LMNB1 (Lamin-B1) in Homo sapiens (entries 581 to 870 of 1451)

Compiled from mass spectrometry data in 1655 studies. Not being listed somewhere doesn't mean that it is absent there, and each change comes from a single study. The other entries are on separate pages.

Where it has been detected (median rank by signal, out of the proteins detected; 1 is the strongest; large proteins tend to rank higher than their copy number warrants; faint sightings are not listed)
* iPSC-derived astrocytes [no. 440 of 6800 (3 studies, 110 to 510)]
* AGS cells [no. 380 of 5300 (3 studies, 300 to 500)]
* Caki-2 cells [no. 240 of 2100 (2 studies, 200 to 290)]
* pancreatic ductal adenocarcinoma cells [no. 200 of 1400 (1 study)]
* testis [no. 330 of 3900 (2 studies, 230 to 440)]
* A549 cells (Homo sapiens with Simian adenovirus Y25 with Severe acute respiratory syndrome coronavirus 2) [no. 430 of 6400 (1 study)]
* Huh7 cells (Homo sapiens with Dengue virus) [no. 230 of 1800 (1 study)]
* fibroblasts (Homo sapiens with human cytomegalovirus) [no. 440 of 6600 (1 study)]
* tumor-associated macrophages [no. 370 of 4700 (2 studies, 110 to 620)]
* NIH:OVCAR-3 cells [no. 380 of 4900 (1 study)]
* colon goblet cells [no. 450 of 6800 (1 study)]
* NUGC cells [no. 260 of 2200 (1 study)]
* breast tumor [no. 310 of 3200 (9 studies, middle half 220 to 370)]
* SiHa cells (Homo sapiens with Human papillomavirus type 16) [no. 340 of 3900 (1 study)]
* colorectal cancer organoids [no. 370 of 4600 (4 studies, 97 to 680)]
* lymph node [no. 250 of 2000 (1 study)]
* SK-HEP-1 cells [no. 330 of 3600 (1 study)]
* intrahepatic cholangiocarcinoma cell lines [no. 280 of 2700 (1 study)]
* bone marrow mesenchymal stem cells [no. 350 of 4000 (3 studies, 220 to 980)]
* OECM-1 cells [no. 450 of 6700 (1 study)]
* liver metastasis [no. 460 of 7000 (1 study)]
* SNU-387 cells [no. 440 of 6300 (2 studies, 360 to 510)]
* Ramos cells [no. 370 of 4500 (5 studies, 100 to 1800)]
* SGBS preadipocytes [no. 290 of 2600 (1 study)]
* RPE1 cells [no. 310 of 3000 (5 studies, 160 to 490)]
* trophoblast stem cells [no. 410 of 5200 (2 studies, 150 to 670)]
* lung endothelial cells [no. 520 of 8500 (1 study)]
* aortic endothelial cells [no. 450 of 6100 (2 studies, 440 to 450)]
* RERF-LC-KJ cells [no. 320 of 3300 (1 study)]
* NT2 cells [no. 450 of 6100 (2 studies, 360 to 530)]
* neural retina [no. 160 of 810 (1 study)]
* hepatic stellate cells [no. 460 of 6400 (1 study)]
* MCF7-TR cells [no. 210 of 1300 (1 study)]
* kidney endothelial cells [no. 540 of 8500 (1 study)]
* coronary artery endothelial cells [no. 360 of 3900 (4 studies, 84 to 510)]
* CaOV3 cells [no. 410 of 5000 (1 study)]
* Tig120 fibroblasts [no. 350 of 3500 (1 study)]
* renal proximal tubular epithelial cells (Homo sapiens with BK polyomavirus) [no. 510 of 7500 (1 study)]
* renal proximal tubular epithelial cells [no. 510 of 7500 (1 study)]
* sonicate fluid [no. 310 of 2700 (1 study)]
* retina [no. 380 of 4100 (2 studies, 160 to 600)]
* pancreatic tumor stroma [no. 260 of 1900 (1 study)]
* N/TERT keratinocytes [no. 410 of 4700 (1 study)]
* HCT-15 cells [no. 460 of 5900 (2 studies, 440 to 480)]
* pelvis bone marrow [no. 440 of 5500 (1 study)]
* HGEK-16 gingival keratinocytes (Homo sapiens with Aggregatibacter aphrophilus) [no. 350 of 3300 (1 study)]
* JHOC-5 cells [no. 500 of 6900 (2 studies, 290 to 710)]
* OV81.2 cells [no. 520 of 7200 (1 study)]
* iPSC-derived microglia [no. 420 of 4800 (4 studies, 35 to 500)]
* cancer-associated fibroblasts [no. 500 of 6700 (2 studies, 350 to 650)]
* NCI-H292 cells [no. 470 of 6000 (1 study)]
* epithelium overlying fibroblastic foci [no. 310 of 2500 (1 study)]
* mature monocyte-derived dendritic cells (Homo sapiens with human herpesvirus 2) [no. 380 of 3800 (1 study)]
* H1975 cells [no. 340 of 3000 (1 study)]
* LM3 cells [no. 450 of 5300 (1 study)]
* RCC4 cells [no. 500 of 6300 (1 study)]
* HGEK-16 gingival keratinocytes (Homo sapiens with Aggregatibacter aphrophilus with Aggregatibacter actinomycetemcomitans) [no. 360 of 3300 (1 study)]
* patient-derived tumoroids [no. 510 of 6600 (1 study)]
* microglia [no. 540 of 7200 (1 study)]
* VL-17A cells [no. 500 of 6100 (1 study)]
* liver endothelial cells [no. 580 of 8400 (1 study)]
* pancreatic stroma [no. 280 of 2000 (1 study)]
* kidney tubulointerstitium [no. 530 of 6800 (1 study)]
* NCI-H1650 cells [no. 370 of 3300 (1 study)]
* cardiac endothelial cells [no. 590 of 8400 (1 study)]
* brain microvascular endothelial cells [no. 450 of 4900 (5 studies, 300 to 690)]
* MCF10A cells [no. 380 of 3400 (11 studies, middle half 190 to 450)]
* H226 cells [no. 370 of 3100 (1 study)]
* skin fibroblasts [no. 430 of 4100 (9 studies, middle half 340 to 540)]
* HEK293T cells (Homo sapiens with Human immunodeficiency virus 2) [no. 190 of 820 (1 study)]
* prostate [no. 340 of 2500 (4 studies, 200 to 1200)]
* iPSC-derived macrophages [no. 460 of 4500 (4 studies, 200 to 660)]
* HPDE cells [no. 350 of 2500 (1 study)]
* breast [no. 330 of 2300 (6 studies, 150 to 920)]
* cerebral thrombus [no. 160 of 530 (1 study)]
* Huh7 cells (Homo sapiens with Zika virus) [no. 300 of 1800 (1 study)]
* HEK293T cells (Homo sapiens with Human immunodeficiency virus 1) [no. 200 of 800 (1 study)]
* hippocampal graft (Homo sapiens with Mus musculus) [no. 610 of 7600 (1 study)]
* U-87 MG cells [no. 510 of 5200 (4 studies, 430 to 600)]
* SK-BR-3 cells [no. 530 of 5600 (3 studies, 160 to 640)]
* meibomian gland carcinoma cells [no. 440 of 3800 (1 study)]
* exocrine pancreas [no. 550 of 5800 (2 studies, 490 to 610)]
* skin [no. 360 of 2400 (14 studies, middle half 260 to 560)]
* macrophages [no. 440 of 3600 (2 studies, 290 to 580)]
* Huh-7 Lunet cells [no. 380 of 2700 (1 study)]
* foreskin fibroblasts [no. 400 of 3000 (3 studies, 200 to 560)]
* synovial fibroblasts [no. 480 of 4100 (2 studies, 450 to 500)]
* dermis [no. 360 of 2300 (3 studies, 200 to 640)]
* cerebellar cortex [no. 260 of 1100 (2 studies, 120 to 390)]
* adrenal gland [no. 600 of 6300 (3 studies, 590 to 1200)]
* spinal cord [no. 220 of 820 (1 study)]
* DU145 cells [no. 600 of 6200 (2 studies, 420 to 790)]
* HCC1937 cells [no. 490 of 4100 (1 study)]
* nasal secretions [no. 290 of 1400 (1 study)]
* ReN-derived astrocytes [no. 370 of 2300 (1 study)]
* KGN cells [no. 490 of 4100 (3 studies, 150 to 880)]
* endometrium [no. 490 of 4000 (1 study)]
* jejunal enterocytes [no. 610 of 6200 (1 study)]
* saliva (microbial community with Homo sapiens) [no. 270 of 1200 (2 studies, 210 to 340)]
* blastocyst [no. 600 of 5800 (1 study)]
* HCCLM3 cells [no. 600 of 5800 (1 study)]
* trophectoderm stem cells [no. 440 of 3000 (1 study)]
* pancreas [no. 480 of 3600 (6 studies, 250 to 550)]
* blood outgrowth endothelial cells [no. 730 of 8300 (1 study)]
* cultured breast cell line [no. 670 of 6900 (1 study)]
* HGEK-16 gingival keratinocytes (Homo sapiens with Aggregatibacter actinomycetemcomitans) [no. 460 of 3300 (1 study)]
* glioblastoma tumor [no. 450 of 3100 (1 study)]
* esophageal epithelium [no. 400 of 2500 (1 study)]
* UPMM2 cells [no. 440 of 3000 (1 study)]
* paraganglioma [no. 480 of 3500 (1 study)]
* gingival crevicular fluid (Homo sapiens with microbial community) [no. 400 of 2500 (1 study)]
* small intestine epithelium [no. 240 of 890 (1 study)]
* colon submucosa/wall [no. 450 of 3000 (1 study)]
* telencephalic organoids [no. 630 of 5900 (1 study)]
* high-grade glioma [no. 490 of 3500 (2 studies, 210 to 760)]
* lymph node perfusate [no. 320 of 1500 (1 study)]
* triple-negative breast cancer cells [no. 400 of 2300 (1 study)]
* C3A cells [no. 490 of 3400 (1 study)]
* jejunal enteroids [no. 700 of 6700 (1 study)]
* imBMEP-A cells [no. 510 of 3500 (1 study)]
* placenta [no. 340 of 1600 (3 studies, 310 to 670)]
* mural thrombus [no. 370 of 1700 (1 study)]
* cerebellum [no. 540 of 3700 (5 studies, 330 to 830)]
* myoblasts (Homo sapiens with Zika virus) [no. 510 of 3300 (1 study)]
* gingiva [no. 340 of 1400 (1 study)]
* placenta barrier model [no. 750 of 7000 (1 study)]
* ES-2 cells [no. 630 of 4800 (1 study)]
* HFF-1 cells [no. 620 of 4700 (4 studies, 220 to 1300)]
* alveolar type 2 epithelial cells [no. 470 of 2600 (1 study)]
* gastric tumor stroma [no. 360 of 1500 (1 study)]
* organotypic epidermis [no. 760 of 6700 (1 study)]
* urothelial cells (Homo sapiens with BK polyomavirus) [no. 810 of 7500 (1 study)]
* bone marrow mesenchymal stromal cells [no. 650 of 4800 (2 studies, 570 to 720)]
* liver spheroids [no. 720 of 5900 (1 study)]
* jejunal mucosa [no. 750 of 6400 (1 study)]
* pancreatic islets [no. 640 of 4700 (3 studies, 260 to 900)]
* MDA-MB-436 cells [no. 380 of 1600 (1 study)]
* vertebral bone [no. 180 of 360 (1 study)]
* bronchoalveolar lavage fluid (Homo sapiens with Severe acute respiratory syndrome coronavirus 2) [no. 260 of 720 (1 study)]
* iPSC-derived endothelial cells [no. 780 of 6700 (1 study)]
* cholangiocytes [no. 830 of 7500 (1 study)]
* urothelial cells [no. 840 of 7500 (1 study)]
* fibroblastic foci [no. 430 of 2000 (2 studies, 420 to 440)]
* duodenum [no. 350 of 1300 (2 studies, 340 to 360)]
* kidney stone [no. 200 of 400 (1 study)]
* heart [no. 580 of 3500 (4 studies, 67 to 2900)]
* brown adipocytes [no. 540 of 3100 (1 study)]
* skull bone marrow [no. 650 of 4300 (1 study)]
* adipose-derived stem cells [no. 550 of 3100 (1 study)]
* MRC-5 cells [no. 590 of 3500 (3 studies, 210 to 1200)]
* hTERT-BJ-5ta fibroblasts [no. 480 of 2300 (1 study)]
* H1944 cells [no. 520 of 2700 (1 study)]
* intestinal organoid monolayers (Homo sapiens with microbial community) [no. 800 of 6300 (1 study)]
* cardiac microtissue [no. 590 of 3300 (1 study)]
* C-33 A cells [no. 380 of 1400 (1 study)]
* bone marrow mesenchymal progenitor cells [no. 610 of 3500 (1 study)]
* primary hepatocytes [no. 770 of 5400 (2 studies, 690 to 850)]
* MDA-MB-415 cells [no. 670 of 4000 (1 study)]
* KURAMOCHI cells [no. 750 of 5100 (1 study)]
* RD cells (Homo sapiens with Enterovirus A71) [no. 540 of 2600 (1 study)]
* appendix [no. 480 of 2000 (1 study)]
* gingival fibroblasts (Homo sapiens with Human alphaherpesvirus 1) [no. 770 of 5200 (1 study)]
* liver [no. 730 of 4700 (21 studies, middle half 580 to 980)]
* bronchial epithelial cells [no. 650 of 3700 (3 studies, 300 to 1100)]
* QH cells [no. 640 of 3500 (1 study)]
* olfactory mucosa [no. 640 of 3300 (1 study)]
* hair shaft [no. 230 of 440 (2 studies, 200 to 260)]
* coronary artery smooth muscle cells [no. 670 of 3600 (2 studies, 560 to 780)]
* skull [no. 730 of 4200 (2 studies, 380 to 1100)]
* induced hepatocytes [no. 860 of 5900 (1 study)]
* lung microvascular endothelial cells [no. 770 of 4600 (1 study)]
* H1792 cells [no. 610 of 2900 (1 study)]
* gastric tumor tissue [no. 440 of 1500 (1 study)]
* thrombus [no. 480 of 1800 (2 studies, 360 to 610)]
* MRC-5 cells (Homo sapiens with Simian adenovirus Y25 with Severe acute respiratory syndrome coronavirus 2) [no. 900 of 5900 (1 study)]
* A549-ACE2 cells (Homo sapiens with Severe acute respiratory syndrome-related coronavirus) [no. 890 of 5700 (1 study)]
* keratinocytes [no. 760 of 4100 (6 studies, 310 to 1700)]
* uterine fluid [no. 580 of 2400 (1 study)]
* visceral adipose tissue [no. 580 of 2400 (2 studies, 560 to 600)]
* rectal cancer [no. 760 of 4000 (1 study)]
* ocular surface [no. 480 of 1600 (1 study)]
* lung alveoli [no. 500 of 1700 (1 study)]
* OSU-CLL cells [no. 360 of 840 (1 study)]
* thoracic aorta [no. 1000 of 6800 (1 study)]
* thyroid [no. 540 of 1900 (3 studies, 210 to 770)]
* dental pulp stem cells [no. 810 of 4400 (1 study)]
* NCH82 cells [no. 630 of 2600 (1 study)]
* HFF-1 cells (Homo sapiens with Monkeypox virus) [no. 690 of 3000 (1 study)]
* hepatocytes [no. 750 of 3500 (7 studies, 500 to 1300)]
* dermal fibroblasts [no. 930 of 5300 (10 studies, middle half 520 to 1100)]
* vertebra bone marrow [no. 940 of 5400 (1 study)]
* coronary artery [no. 380 of 880 (1 study)]
* bronchoalveolar lavage fluid [no. 490 of 1400 (4 studies, 380 to 600)]
* amniotic fluid cells [no. 540 of 1800 (3 studies, 180 to 1100)]
* sputum [no. 480 of 1400 (4 studies, 320 to 690)]
* kidney [no. 730 of 3200 (7 studies, 160 to 1200)]
* adrenal medulla [no. 650 of 2400 (1 study)]
* seminal vesicle [no. 570 of 1800 (1 study)]
* oral squamous cell carcinoma tissue [no. 560 of 1700 (1 study)]
* myotubes [no. 680 of 2500 (3 studies, 540 to 1300)]
* kidney cortex [no. 760 of 3100 (3 studies, 71 to 990)]
* umbilical artery [no. 300 of 500 (1 study)]
* mature scar [no. 510 of 1400 (1 study)]
* saliva [no. 380 of 750 (4 studies, 130 to 530)]
* skin organoid epidermis [no. 1200 of 7100 (1 study)]
* Purkinje cells [no. 810 of 3400 (1 study)]
* carotid atherosclerotic plaque [no. 760 of 3000 (2 studies, 480 to 1000)]
* glomeruli [no. 550 of 1600 (3 studies, 300 to 860)]
* meningioma [no. 450 of 1100 (3 studies, 190 to 710)]
* heart left ventricle [no. 1000 of 5500 (3 studies, 1000 to 1700)]
* menstrual blood-derived mesenchymal stem cells [no. 500 of 1300 (1 study)]
* intestine [no. 690 of 2400 (2 studies, 430 to 950)]
* mammary gland [no. 440 of 950 (1 study)]
* bronchial epithelial cells (Homo sapiens with Severe acute respiratory syndrome-related coronavirus) [no. 1100 of 5400 (1 study)]
* brain [no. 980 of 4700 (5 studies, 330 to 2100)]
* surgical drain fluid [no. 590 of 1700 (1 study)]
* carotid artery [no. 670 of 2200 (1 study)]
* cortex-derived Silk-Ovarioids [no. 350 of 580 (1 study)]
* medulla-derived Silk-Ovarioids [no. 350 of 580 (1 study)]
* olfactory neuroepithelial cells [no. 800 of 2900 (1 study)]
* epidermis of skin equivalent [no. 900 of 3700 (1 study)]
* epiretinal membrane [no. 500 of 1200 (1 study)]
* bronchial epithelial cells (Homo sapiens with Severe acute respiratory syndrome coronavirus 2) [no. 1100 of 5400 (1 study)]
* HEK293A cells [no. 1000 of 4400 (1 study)]
* skin dermal-epidermal junction [no. 470 of 920 (1 study)]
* stratum corneum [no. 930 of 3500 (1 study)]
* podocytes [no. 820 of 2700 (2 studies, 120 to 1500)]
* mammary epithelial and breast cancer cell lines [no. 1000 of 4300 (1 study)]
* inner foreskin [no. 380 of 580 (1 study)]
* outer foreskin [no. 390 of 600 (1 study)]
* SQ20B cells [no. 920 of 3200 (1 study)]
* cardiac fibroblasts [no. 910 of 3200 (2 studies, 550 to 1300)]
* prefrontal cortex [no. 1500 of 8500 (1 study)]
* SiHa cells [no. 620 of 1400 (1 study)]
* mitral valve [no. 890 of 3000 (1 study)]
* 3D intestinal model [no. 540 of 1100 (1 study)]
* H292 cells [no. 690 of 1700 (1 study)]
* JSQ-3 cells [no. 960 of 3300 (1 study)]
* tubulointerstitium [no. 610 of 1300 (1 study)]
* right atrium [no. 1200 of 5200 (2 studies, 1100 to 1400)]
* epithelial cells [no. 920 of 2900 (1 study)]
* alveoli [no. 640 of 1400 (1 study)]
* myoblasts [no. 890 of 2700 (2 studies, 550 to 1200)]
* wound fluid [no. 480 of 750 (1 study)]
* skeletal muscle myotubes [no. 1000 of 3400 (2 studies, 480 to 1600)]
* MKN45 cells [no. 900 of 2400 (1 study)]
* drain fluid [no. 700 of 1500 (1 study)]
* skeletal muscle [no. 1000 of 3000 (7 studies, 380 to 2500)]
* subcutaneous adipose tissue [no. 1200 of 3900 (3 studies, 690 to 1700)]
* adipocytes [no. 1000 of 3000 (1 study)]
* SCaBER cells [no. 1400 of 5400 (1 study)]
* dentate gyrus [no. 1300 of 4900 (1 study)]
* aortic valve [no. 1100 of 3800 (1 study)]
* soleus muscle [no. 1300 of 4700 (2 studies, 1200 to 1300)]
* glomerulus [no. 800 of 1800 (4 studies, 770 to 1100)]
* amnion [no. 860 of 2100 (1 study)]
* MNT-1 cells [no. 1400 of 5800 (2 studies, 630 to 2200)]
* blood serum [no. 700 of 1300 (1 study)]
* left atrial appendage [no. 910 of 2200 (1 study)]
* liver microtissues [no. 720 of 1300 (1 study)]
* olfactory bulb [no. 1100 of 3000 (2 studies, 690 to 1500)]
* cytotrophoblast progenitor cells [no. 1100 of 2900 (1 study)]
* dental pulp [no. 590 of 870 (1 study)]
* trigeminal ganglion [no. 960 of 2300 (1 study)]
* HFE145 cells [no. 980 of 2400 (1 study)]
* hepatocyte spheroids [no. 1100 of 3200 (3 studies, 1000 to 1600)]
* right ventricle myocardium [no. 1000 of 2600 (1 study)]
* gingival epithelial cells [no. 690 of 1100 (1 study)]
* uterosacral ligament [no. 610 of 870 (1 study)]
* differentiated neural progenitor cells [no. 1600 of 5900 (1 study)]
* 3D intestinal model (Homo sapiens with Entamoeba histolytica) [no. 740 of 1200 (1 study)]
* HepaRG cells [no. 1000 of 2300 (2 studies, 360 to 1700)]
* left atrium [no. 1600 of 5300 (1 study)]
* NUGC-4 cells [no. 1000 of 2300 (1 study)]
* WI-38 cells [no. 1100 of 2500 (1 study)]
* SCC61 cells [no. 1300 of 3300 (1 study)]
* lymphoma cell lines [no. 2200 of 9100 (1 study)]
* cartilage chondrocytes [no. 1300 of 3100 (1 study)]
* left ventricle [no. 1600 of 5000 (5 studies, 810 to 3100)]
* infrarenal aorta [no. 1100 of 2300 (1 study)]
* perirhinal cortex [no. 1600 of 4900 (1 study)]
* 2-cell embryo [no. 1800 of 6100 (1 study)]
* limbal epithelial stem cells [no. 1500 of 4100 (1 study)]
* skeletal muscle fibers [no. 1200 of 2400 (3 studies, 520 to 1800)]
* myocardium [no. 1300 of 2800 (1 study)]
* NT2-D1 cells [no. 1700 of 4800 (1 study)]
* cerebral cortex [no. 1700 of 4600 (6 studies, 85 to 2900)]
* HMEC-1 cells [no. 1500 of 3300 (1 study)]
* frontal cortex [no. 1700 of 4100 (3 studies, 1400 to 3400)]
* dental plaque (microbial community with Homo sapiens) [no. 1300 of 2500 (1 study)]